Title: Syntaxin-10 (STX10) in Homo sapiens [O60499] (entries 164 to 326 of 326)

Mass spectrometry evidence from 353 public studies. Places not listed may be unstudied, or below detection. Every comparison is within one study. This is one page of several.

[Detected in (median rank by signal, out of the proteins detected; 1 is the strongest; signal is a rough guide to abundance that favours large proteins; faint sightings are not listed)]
  HUVEC; #5000 of 8900 (2 studies, 4600 to 5400)
  SW480 cells; #4800 of 8200 (4 studies, 2800 to 5100)
  SaOS-2 cells; #4400 of 7000 (1 study)
  LP-1 cells; #4800 of 8100 (1 study)
  SNU-C5 cells (Homo sapiens with Escherichia coli); #5100 of 9100 (1 study)
  embryonic stem cells; #4500 of 7100 (2 studies, 4300 to 4700)
  Jurkat cells; #4700 of 7500 (5 studies, 3700 to 5000)
  patient-derived tumoroids; #4400 of 6600 (1 study)
  prostate cancer cells; #4900 of 8400 (2 studies, 3800 to 6100)
  MelJuSo cells; #4400 of 6700 (1 study)
  MEL202 R625G-DEG cells; #4800 of 7900 (1 study)
  cultured adipocytes; #4200 of 6000 (1 study)
  SNU-C5 cells; #4800 of 8000 (1 study)
  SU.86.86 cells; #4800 of 7900 (1 study)
  OPM-2 cells; #4900 of 8100 (1 study)
  TT cells; #4900 of 8100 (1 study)
  OCI-Ly1 cells; #4900 of 7900 (1 study)
  COR-L24 cells; #5100 of 8500 (1 study)
  liver endothelial cells; #5000 of 8400 (1 study)
  Mast97 cells; #5100 of 8700 (1 study)
  organotypic epidermis; #4500 of 6700 (1 study)
  CD8+ CAR-T cells; #4400 of 6400 (1 study)
  osteosarcoma cells; #4700 of 7100 (1 study)
  renal proximal tubular epithelial cells (Homo sapiens with BK polyomavirus); #4400 of 6400 (1 study)
  HaCaT cells; #5300 of 9000 (2 studies, 5000 to 5600)
  prefrontal cortex; #5100 of 8500 (1 study)
  iPSC-derived neurons; #4900 of 7600 (2 studies, 4700 to 5100)
  KCNR cells; #5300 of 8700 (1 study)
  lung endothelial cells; #5200 of 8500 (1 study)
  293T cells; #4900 of 7600 (1 study)
  293T cells (Homo sapiens with Severe acute respiratory syndrome coronavirus 2); #5000 of 7600 (1 study)
  liver metastasis; #4800 of 7000 (1 study)
  A431 cells; #5100 of 8000 (2 studies, 4800 to 5400)
  SW620 cells; #5100 of 7900 (1 study)
  blood outgrowth endothelial cells; #5200 of 8300 (1 study)
  giant cell tumor of bone cells; #4800 of 7000 (1 study)
  PANC-1 cells; #5300 of 8500 (2 studies, 4800 to 5800)
  induced pluripotent stem cells; #5100 of 7900 (3 studies, 3800 to 5900)
  MAST109 cells; #5400 of 8700 (1 study)
  pancreatic tumor; #5100 of 7600 (1 study)
  SW1463 cells; #5400 of 8600 (1 study)
  cardiac endothelial cells; #5300 of 8400 (1 study)
  hESC-derived organoids; #4900 of 7200 (1 study)
  colorectal tumor; #5300 of 8000 (2 studies, 4100 to 6500)
  iPSC-derived cardiomyocytes; #5600 of 8800 (2 studies, 4500 to 6700)
  GAMG cells; #5100 of 7400 (1 study)
  HMy2.C1R cells; #5200 of 7700 (1 study)
  Huh7 cells (Homo sapiens with Severe acute respiratory syndrome coronavirus 2); #5200 of 7600 (1 study)
  NCI-H660 cells; #5800 of 9500 (1 study)
  gastric cancer cell lines; #5200 of 7500 (1 study)
  MM.1S cells; #5600 of 8300 (1 study)
  LNCaP cells; #5900 of 8800 (1 study)
  D283 Med cells; #6600 of 9600 (1 study)
  Merkel cell carcinoma xenograft tumor (Homo sapiens with Mus musculus); #7200 of 11000 (1 study)

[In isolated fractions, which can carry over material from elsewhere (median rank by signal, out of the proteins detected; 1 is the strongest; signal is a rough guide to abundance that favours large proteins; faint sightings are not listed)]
  NBL-S cells, plasma membrane; #330 of 4800 (1 study)
  A549 cells, late endosomes (Homo sapiens with Influenza A virus); #420 of 7200 (1 study)
  NB-EBC1 cells, plasma membrane; #390 of 5000 (1 study)
  A549 cells, early endosomes (Homo sapiens with Influenza A virus); #560 of 7400 (1 study)
  Kelly cells, plasma membrane; #480 of 3400 (1 study)
  IMR-90 cells, insoluble fraction; #820 of 7300 (1 study)
  NGP cells, plasma membrane; #740 of 5500 (1 study)
  SK-N-BE(2)-C cells, plasma membrane; #730 of 4900 (1 study)
  NLF cells, plasma membrane; #710 of 4300 (1 study)
  SH-SY5Y cells, plasma membrane; #740 of 4600 (1 study)
  IMR-5 cells, plasma membrane; #830 of 4500 (1 study)
  HEK293T cells, lysosomes; #700 of 2700 (1 study)
  HEK293T cells, REEP5-positive ER membrane vesicles; #830 of 3700 (1 study)
  neuroblastoma xenograft, plasma membrane; #930 of 4300 (1 study)
  myoblasts, membranes; #820 of 3000 (1 study)
  ARPE-19 cells, early endosomes; #760 of 2600 (1 study)
  SK-N-AS cells, plasma membrane; #1000 of 4400 (1 study)
  rhabdomyosarcoma cells, membranes; #1100 of 4500 (1 study)
  HEK293T cells, microsomes; #1400 of 6400 (1 study)
  IMR-90 cells, soluble fraction; #1800 of 7100 (1 study)

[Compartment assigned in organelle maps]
  Golgi apparatus, including endosome and lysosome; HCC827 cells, MCF7 cells, NCI-H322 cells

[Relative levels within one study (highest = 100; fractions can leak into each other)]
  A375 cells 100, RPMI-7951 cells 96, SH-4 cells 63, SK-MEL-1 cells 62, down to SK-MEL-3 cells 47
  SNU-387 cells 100, HLE cells 48, PH5CH hepatocytes 46, Huh7 cells 46, down to HuH-6 cells 6
  SNU-387 cells 100, PH5CM-LTb1 cells 62, PH5CH-LTm cells 56, HLE cells 48, down to Huh-6 cells 6
  fractions of HEK293T cells: REEP5-positive ER membrane vesicles 100, microsomes 74, whole 46

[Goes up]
  human 22Rv1 prostate cancer cells | long-term zinc treatment vs untreated | 1.8× (n=3)
  human BT-549 breast cancer cells vs human MCF-10A breast epithelial cells | BT-549 triple-negative breast cancer cells vs non-tumorigenic MCF-10A cells | 12× (n=9)
  adipocytes differentiated in culture from stromal vascular fraction cells of human subcutaneous adipose tissue | rosiglitazone vs solvent control | 1.5× (n=7)
  human HCT116 colorectal cancer cells | CSC-enriched spheroids in serum-free 3D culture vs adherent parental cells in serum-containing medium | quantified only in CSC spheroids (n=3)
  human HEK293T cells | OX40L overexpression vs wild type | quantified only in OX40L cells (n=4)
  extracellular vesicles from human HEK-293T cells | TSPAN3 overexpression vs CD63 overexpression | 1.8× (n=3)
  human iPSC-derived (KOLF2.1J) neurons differentiated for 21 days | HSV-1 (MOI 1, 5 days) vs mock infection | 1.7× (n=3)
  human K029A melanoma cells | chronic BRAF-inhibitor resistant vs parental, both DMSO-treated | 1.7× (n=3)
  lysosomes isolated by Lyso-IP from human K562 CRISPRi cells (total lysosomal extract) | ATP6V1E1 knockdown vs non-targeting control | 1.8× (n=3)
  human K562 cells | 10-fold excess cysteine vs complete medium (24 h) | 1.7× (n=4)
  iPSC-derived kidney organoids at day 25 of differentiation | hypoxia (1% O2, 48 h) then 5-day normoxic recovery vs normoxia at day 25 | 3.5× (n=4)
  liver tissue from patients with hepatocellular carcinoma | hepatocellular carcinoma tumor vs adjacent non-tumor tissue | 1.8× (n=124)
  human MDA-MB-231 breast cancer cells vs human MCF-10A breast epithelial cells | MDA-MB-231 triple-negative breast cancer cells vs non-tumorigenic MCF-10A cells | 12× (n=9)
  monocyte-derived myeloid cells from healthy human blood donors | CAF-induced MDSC vs immature dendritic cells | quantified only in CAF-induced MDSC (n=3)
  human OMM2.5 uveal melanoma cells expressing Cas9 with a doxycycline-inducible CDS2 sgRNA | doxycycline-induced CDS2 knockout vs DMSO vehicle | 1.3× (n=3)
  PMA-differentiated human THP-1 macrophages vs human THP-1 cells | PMA-differentiated M0 macrophages vs undifferentiated THP-1 monocytes | 1.8× (n=3)

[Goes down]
  human 22Rv1 prostate cancer cells | PeS-9 (4 µM, 48 h) vs DMSO vehicle | 1.7× (n=3)
  human ASC/TERT1 adipose-derived mesenchymal stem cells carrying an empty vector | osteogenic induction for 14 days vs growth medium (day 0), mock control cells | 2× (n=3)
  cultured human cells | covalent PIN1 inhibitor CL41 vs DMSO | 1.6× (n=2)
  cultured human cells | covalent PIN1 inhibitor CL71 vs DMSO | 1.5× (n=2)
  human HEK293T cells | HBO1 overexpression vs empty vector | quantified only in vector control (n=3)
  extracellular vesicles from human HEK-293T cells | TSPAN2 overexpression vs CD63 overexpression | 5× (n=3)
  human Huh7 hepatoma cells | MERS-CoV infection (24 h) vs mock | 1.4× (n=3)
  human hiPSC-derived Ngn2-induced neurons vs human hiPSCs | Ngn2-induced neurons (18 days) vs hiPSCs | 3.4× (n=2)
  H9 human embryonic stem cells differentiating into induced neurons by NGN2 induction | day 1 vs day 0 of neuronal differentiation | 1.6× (n=2)
  H9 human embryonic stem cells differentiating into induced neurons by NGN2 induction | day 2 vs day 0 of neuronal differentiation | 1.6× (n=2)
  H9 human embryonic stem cells differentiating into induced neurons by NGN2 induction | day 8 vs day 0 of neuronal differentiation | 1.3× (n=2)
  H9 human embryonic stem cells differentiating into induced neurons by NGN2 induction | day 10 vs day 0 of neuronal differentiation | 1.3× (n=2)
  H9 human embryonic stem cells differentiating into induced neurons by NGN2 induction | day 12 vs day 0 of neuronal differentiation | 1.4× (n=2)
  human iPSC-derived cells carrying doxycycline-inducible NGN2, cultured feeder-free | day 7 of neuronal induction vs undifferentiated iPSCs | quantified only in iPSC (n=3)
  human induced pluripotent stem cells 201B7 vs human dermal fibroblasts HDF1388 in culture | iPSC 201B7 vs parental dermal fibroblasts | 2.8× (n=3)
  human KOLF2.1J iPSCs differentiated into neurons in culture | day 7 of neuronal differentiation vs undifferentiated iPSCs | 3.9× (n=5)
  human KOLF2.1J iPSCs differentiated into neurons in culture | day 10 of neuronal differentiation vs undifferentiated iPSCs | 2.6× (n=5)
  human KOLF2.1J iPSCs differentiated into neurons in culture | day 14 of neuronal differentiation vs undifferentiated iPSCs | 2.5× (n=5)
  human KOLF2.1J iPSCs differentiated into neurons in culture | day 21 of neuronal differentiation vs undifferentiated iPSCs | 2.8× (n=5)
  human Ff-I01 iPSCs differentiated into hepatocyte-like cells in 2D culture | day 4 of differentiation vs day 0 iPSCs | 1.6× (n=2)
  human Ff-I01 iPSCs differentiated into hepatocyte-like cells in 2D culture | day 11 of differentiation vs day 0 iPSCs | 1.5× (n=3)
  human Ff-I01 iPSCs differentiated into hepatocyte-like cells in 2D culture | day 13 of differentiation vs day 0 iPSCs | 1.6× (n=3)
  human RD embryonal rhabdomyosarcoma cells | STAU1 knockdown vs control | 1.5× (n=3)
  human ReNcell neural stem cells differentiated into neurons | day 3 vs day 0 of neuronal induction, 2D culture | 1.4× (n=2)
  human ReNcell neural stem cells differentiated into neurons | day 18 vs day 0 of neuronal induction, 2D culture | 1.5× (n=2)
  human ReNcell neural stem cells differentiated into neurons | day 3 vs day 0 of neuronal induction, 3D culture | 1.5× (n=2)
  human ReNcell neural stem cells differentiated into neurons | day 8 vs day 0 of neuronal induction, 3D culture | 2.4× (n=2)
  human ReNcell neural stem cells differentiated into neurons | day 18 vs day 0 of neuronal induction, 3D culture | 2.8× (n=2)
  human SH-SY5Y neuroblastoma cells | FT671 vs DMSO, undifferentiated | 1.8× (n=3)
  PMA-differentiated human THP-1 macrophages | MVA infection (12 h) vs mock-infected (12 h) | 1.3× (n=2)
  PMA-differentiated human THP-1 macrophages | MVA infection with cytosine arabinoside (12 h) vs mock-infected (12 h) | 1.3× (n=2)
  PMA-differentiated human THP-1 macrophages | heat-inactivated MVA (12 h) vs mock-infected (12 h) | 1.4× (n=2)
  human U937 promonocytic cells | DON plus prostratin vs untreated | 1.5× (n=3)
  human WI-38 fibroblast cells | aging vs control | 1.7×

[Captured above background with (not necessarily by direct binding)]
  anti-HA pull-downs from human A549 cells expressing HA-tagged viral proteins | HA-SARS-CoV-2 ORF3 pull-down vs control pull-down | quantified only in SARS2 ORF3 (n=4)
  GFP-nanobody pull-downs from human endothelial cells expressing mEGFP-tagged proteins | mEGFP-STXBP5 VAMP-like domain pull-down vs mEGFP alone | quantified only in VLD pull-down (n=3)
  anti-HA pull-downs from human glioblastoma cells | CD47 pull-down vs control vector | quantified only in CD47 full length (n=3)
  immunoprecipitates from DSP-crosslinked human HCT116 cells | anti-PDZD8 immunoprecipitation vs no-antibody control | quantified only in PDZD8 IP (n=3)
  immunoprecipitates from DSP-crosslinked human HCT116 cells | anti-Protrudin immunoprecipitation vs no-antibody control | quantified only in Protrudin IP (n=3)
  anti-FLAG pull-downs from human HEK293 cells | FLAG-ACAD11 pull-down vs empty vector control pull-down | 8.5× (n=5)
  BirA*-FLAG bait BioID streptavidin pull-downs from human Flp-In T-REx 293 cells | Kir2.1 Δ314-315 mutant BioID vs transmembrane control BioID | 5.3× (n=3)
  streptavidin pull-downs of biotinylated proteins from human HEK293 cells | TurboID-CFTR WT pull-down vs non-transfected cells | quantified only in TurboID-CFTR WT (n=4)
  GFP-Trap pull-downs from human HEK293 cells overexpressing EGFP-tagged constructs | EGFP-MAST1 truncation mast27 pull-down vs EGFP alone | quantified only in MAST1 trunc 27 (n=3)
  GFP-Trap pull-downs from human HEK293 cells overexpressing EGFP-tagged constructs | EGFP-MAST1 truncation mast116 pull-down vs EGFP alone | quantified only in MAST1 trunc 116 (n=3)
  GFP-Trap pull-downs from human HEK293 cells overexpressing EGFP-tagged constructs | EGFP-MAST1 truncation mast168 pull-down vs EGFP alone | quantified only in MAST1 trunc 168 (n=3)
  probe-labelled, click-enriched proteins from human HEK293T cells overexpressing ZDHHC20 | ZDHHC20(Y181G) vs wild-type ZDHHC20, both labelled with 18-Bz probe | quantified only in Y181G mutant (n=4)
  click chemistry streptavidin pull-downs (hydroxylamine eluted) from human HEK293T cells | alk-16 labelling vs DMSO, both hydroxylamine eluted | quantified only in alk-16 (n=3)
  streptavidin pull-downs of APEX2-biotinylated proteins from human HEK293T cells | late endosome/lysosome APEX2 (LAMTOR1) vs cytosolic APEX2 (NES) | 6.5× (n=3)
  streptavidin pull-downs from ER membrane fractions of human HEK293T cells treated with oleic acid | TurboID-TMEM120A vs TurboID-NES | 5× (n=3)
  streptavidin pull-downs of miniTurbo proximity labelling in human KBM7 cells | APH1A-miniTurbo pull-down vs GFP-miniTurbo, both DMSO | 4.1× (n=3)
  anti-GFP pull-downs from human MCF-7 cells overexpressing GFP-tagged proteins vs anti-GFP pull-downs from human MCF-7 cells overexpressing GFP | GFP-TSPN6 pull-down vs GFP alone | quantified only in GFP-TSPN6 (n=4)
  probe-labelled, click-enriched proteins from human PANC-1 cells overexpressing ZDHHC20 | ZDHHC20(Y181G) vs wild-type ZDHHC20, both labelled with 18-Bz probe | quantified only in Y181G mutant (n=4)
  GFP-Trap pull-downs from transfected human RPE-1 cells | LAMTOR1-GFP pull-down vs GFP alone, in USP32 wild-type cells | 4.7× (n=3)

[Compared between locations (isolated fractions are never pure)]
  Homo sapiens A549 cells | late vs early endosomes, infected without amphotericin B | 1.7× higher (n=3)
  Homo sapiens | HCT116 vs HCT15 cells, both with BSA vehicle | 1.6× higher (n=6)
  human HEK293T cells expressing cleavable epitope-tagged REEP5 | microsomes vs cell lysate | 1.5× higher (n=3)
  Homo sapiens | HepG2 cells vs PH5CH hepatocytes | 1.7× lower (n=3)
  extracellular vesicles from human MDA-MB-231 breast cancer cells | MoVes vs small EVs | 3.5× lower (n=3)

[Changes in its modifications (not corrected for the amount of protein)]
  S108 phosphorylation (O60499): human ML-1 cells | 10% serum (10 min) vs untreated | 25× lower (n=4)
  S132 phosphorylation (O60499): human RPE-1 retinal pigment epithelial cells | DYRK1A(WT)-SFB overexpression vs parental | 1.5× higher (n=4)
  S132 phosphorylation (O60499): human RPE-1 retinal pigment epithelial cells | kinase-dead DYRK1A(K188R)-SFB vs wild-type DYRK1A-SFB overexpression | 1.4× lower (n=4)
  S132 phosphorylation (O60499): human SW-480 colorectal adenocarcinoma cells | LB-100 (4 µM, 12 h) vs untreated | 1.9× higher (n=4)
  S134 phosphorylation (O60499): human A549 cells | HBSS starvation (1 h) vs fed DMEM | 1.6× lower (n=6)
  S134 phosphorylation (O60499): human BL-2 Burkitt lymphoma cells | 30 min anti-IgM stimulation vs unstimulated, both with DMSO solvent | 1.3× higher (n=2)
  S134 phosphorylation (O60499): human cardiac myocytes (HCM) in culture | 10% serum (10 min) vs untreated | 6.1× higher (n=4)
  S134 phosphorylation (O60499): human Jurkat T cells | activation for 18 h vs unstimulated | 2.4× lower (n=3)
  S2 phosphorylation (O60499): human A549 cells | HBSS starvation (1 h) vs fed DMEM | 3.4× higher (n=6)
  T110 phosphorylation (O60499): human BT-474 cells | 10% serum (10 min) vs untreated | 2.8× higher (n=4)